OPG119 DNA-directed RNA polymerase 18 kDa subunit in Vaccinia virus [P04310]

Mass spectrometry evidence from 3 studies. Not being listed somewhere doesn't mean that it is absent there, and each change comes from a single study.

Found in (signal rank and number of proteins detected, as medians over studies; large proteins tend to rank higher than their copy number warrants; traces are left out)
  HFFF-TERT fibroblasts (Homo sapiens with Vaccinia virus) | #3000 of 7200 (1 study)
  THP-1 macrophages (Homo sapiens with Vaccinia virus) | #4100 of 7200 (1 study)

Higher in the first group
  vaccinia virus 4 h vs 18 h mock [human HFFF-TERT fibroblasts]: 2.6-fold (n=3)
  vaccinia virus 6 h vs 18 h mock [human HFFF-TERT fibroblasts]: 5.1-fold (n=3)
  vaccinia virus 8 h vs 18 h mock [human HFFF-TERT fibroblasts]: 6.6-fold (n=3)
  vaccinia virus 12 h vs 18 h mock [human HFFF-TERT fibroblasts]: 8.4-fold (n=3); this study has 2 more such comparisons
  MVA infection (8 h) vs mock-infected [human HFFF-TERT telomerase-immortalised foreskin fibroblasts]: 27-fold (n=2)
  MVA infection (12 h) vs mock-infected [human HFFF-TERT telomerase-immortalised foreskin fibroblasts]: 32-fold (n=2)
  MVA infection (18 h) vs mock-infected [human HFFF-TERT telomerase-immortalised foreskin fibroblasts]: 35-fold (n=2)
  MVA infection with cytosine arabinoside (18 h) vs mock-infected [human HFFF-TERT telomerase-immortalised foreskin fibroblasts]: 29-fold (n=2)
  vvDD-IL15 vaccinia virus infection vs mock [human PANC-1 pancreatic carcinoma cells]: 8.4-fold (n=4)
  vvDD-IL2 vaccinia virus infection vs mock [human PANC-1 pancreatic carcinoma cells]: 5.9-fold (n=4)
  MVA infection (4 h) vs mock-infected (4 h) [PMA-differentiated human THP-1 macrophages]: 61-fold (n=2)
  MVA infection (12 h) vs mock-infected (12 h) [PMA-differentiated human THP-1 macrophages]: 96-fold (n=2)
  MVA infection with cytosine arabinoside (12 h) vs mock-infected (12 h) [PMA-differentiated human THP-1 macrophages]: 86-fold (n=2)
  heat-inactivated MVA (12 h) vs mock-infected (12 h) [PMA-differentiated human THP-1 macrophages]: 4.6-fold (n=2)

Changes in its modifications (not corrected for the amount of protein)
  S120 phosphorylation (P04310): vvDD-IL2 vaccinia virus infection vs mock [human PANC-1 pancreatic carcinoma cells]: 4-fold higher (n=4)